**H/ACA ribonucleoprotein complex subunit 4 (I79_014871) in Cricetulus griseus**

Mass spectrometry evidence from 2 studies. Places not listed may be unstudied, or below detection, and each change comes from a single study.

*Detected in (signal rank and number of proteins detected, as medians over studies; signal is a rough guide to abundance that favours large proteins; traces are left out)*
CHO-K1 cells  no. 520 of 910 (1 study)

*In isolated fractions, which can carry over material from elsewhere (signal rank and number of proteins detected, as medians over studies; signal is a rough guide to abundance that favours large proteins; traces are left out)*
CHO cells, subcellular fractions pooled  no. 1100 of 4600 (1 study)

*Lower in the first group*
day 7 vs day 3 of fed-batch cultivation [CHO-K1 cells from 2 L bioreactor fed-batch cultivations]: 2.8x (n=3)